Title: Protein transport protein SEC22 (SEC22) in Candida albicans

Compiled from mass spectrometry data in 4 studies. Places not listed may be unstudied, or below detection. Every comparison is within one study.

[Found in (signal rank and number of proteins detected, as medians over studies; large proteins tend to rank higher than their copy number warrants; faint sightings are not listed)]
- cultured cells	#1800 of 3600 (3 studies, 1200 to 2100)
- bone marrow-derived macrophages (Mus musculus with Candida albicans)	#5000 of 9300 (1 study)

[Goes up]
- Candida albicans SC5314 cells | Lee medium vs YNB minimal medium | 2.6-fold (n=4)